RPS15 (Small ribosomal subunit protein uS19), Candida albicans

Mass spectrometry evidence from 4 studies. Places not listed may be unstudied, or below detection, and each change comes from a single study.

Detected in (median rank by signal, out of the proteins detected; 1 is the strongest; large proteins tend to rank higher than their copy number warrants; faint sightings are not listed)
  cultured cells  no. 98 of 3600 (3 studies, 36 to 300)
  bone marrow-derived macrophages (Mus musculus with Candida albicans)  no. 380 of 9300 (1 study)

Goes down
  Lee medium vs YNB minimal medium, in Candida albicans SC5314 cells: 2× (n=4)